## Chlorocebus sabaeus HNRNPA1, Heterogeneous nuclear ribonucleoprotein A1

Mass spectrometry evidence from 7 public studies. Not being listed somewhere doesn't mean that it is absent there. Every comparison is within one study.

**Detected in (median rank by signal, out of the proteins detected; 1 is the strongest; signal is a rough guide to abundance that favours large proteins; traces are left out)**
• COS-7 cells: rank 75 of 7900 (1 study)
• Vero E6 cells (Chlorocebus sabaeus with Severe acute respiratory syndrome coronavirus 2): rank 150 of 2900 (6 studies, 67 to 790)
• Vero E6 cells: rank 440 of 5100 (2 studies, 140 to 740)